Title: CASP-like protein 1E1 (At4g15630), Arabidopsis thaliana

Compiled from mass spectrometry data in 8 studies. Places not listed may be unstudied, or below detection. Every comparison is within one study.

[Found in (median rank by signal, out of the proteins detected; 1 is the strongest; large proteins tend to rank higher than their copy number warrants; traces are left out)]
  seed  #1100 of 7800 (1 study)
  shoot  #1500 of 6100 (2 studies, 1300 to 1600)
  leaf  #1600 of 3100 (1 study)
  whole plant  #6100 of 10000 (1 study)

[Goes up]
  24 h white light vs 0 h (etiolated) [whole seedlings of Arabidopsis thaliana Col-0 grown 3 days in the dark]: 2× (n=3)
  72 h white light vs 0 h (etiolated) [whole seedlings of Arabidopsis thaliana Col-0 grown 3 days in the dark]: 2.1× (n=3)
  96 h white light vs 0 h (etiolated) [whole seedlings of Arabidopsis thaliana Col-0 grown 3 days in the dark]: 3.9× (n=3)

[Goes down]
  ciaf1-1 mutant vs wild type Col-0 [leaves of mature rosette of Arabidopsis thaliana]: 1.3× (n=2)
  8 h high light vs normal light [leaves of 5-week-old Arabidopsis thaliana Col-0 plants]: 4.5× (n=4)

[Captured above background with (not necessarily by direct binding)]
  TurboID-ROP6 pull-down vs TurboID-YFP alone, both mock-treated [streptavidin pull-downs from 7-day-old Arabidopsis thaliana seedlings expressing TurboID-Venus-ROP6 vs streptavidin pull-downs from 7-day-old Arabidopsis thaliana seedlings expressing TurboID-YFP]: 5.1× (n=3)